Danio rerio surf1, SURF1-like protein

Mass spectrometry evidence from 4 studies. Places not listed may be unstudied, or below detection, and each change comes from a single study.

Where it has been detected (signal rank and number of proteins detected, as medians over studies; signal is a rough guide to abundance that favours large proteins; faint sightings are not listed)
* ventricle [rank 2000 of 5000 (1 study)]
* atrium [rank 2400 of 5300 (1 study)]
* PAC2 cells [rank 2700 of 6400 (1 study)]
* liver [rank 3000 of 5200 (1 study)]
* larva [rank 3900 of 6000 (1 study)]